## METTL9 Methyltransferase like 9 in Chlorocebus sabaeus [A0A0D9R3T5]

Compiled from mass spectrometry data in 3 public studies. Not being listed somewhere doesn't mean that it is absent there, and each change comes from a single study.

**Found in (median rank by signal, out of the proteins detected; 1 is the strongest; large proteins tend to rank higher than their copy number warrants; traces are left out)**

  Vero E6 cells (Chlorocebus sabaeus with Severe acute respiratory syndrome coronavirus 2) | #2500 of 5300 (2 studies, 2400 to 2600)
  COS-7 cells | #3600 of 7900 (1 study)

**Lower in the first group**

  SARS-CoV-2 infection (24 h) vs mock [Vero E6 African green monkey kidney cells]: 1.6× (n=3)